== HSP17.8 – 17.8 kDa class I heat shock protein, Arabidopsis thaliana [Q9LNW0] ==

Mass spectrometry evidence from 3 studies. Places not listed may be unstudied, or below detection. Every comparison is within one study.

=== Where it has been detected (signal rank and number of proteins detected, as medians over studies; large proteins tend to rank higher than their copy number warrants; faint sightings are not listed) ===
- seed | no. 4900 of 7800 (1 study)

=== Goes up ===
- high light plus heat vs normal conditions, both sampled at 18:00, in rosette leaves of Arabidopsis thaliana accession Landsberg erecta plants grown under long days, non-aqueous fractionation gradients summed: quantified only in Ler 18:00 high light (n=3)
- heat acclimation (37 °C, 4.5 h) vs control 22 °C, wild type, in wild-type Arabidopsis thaliana seedlings: 79x (n=3)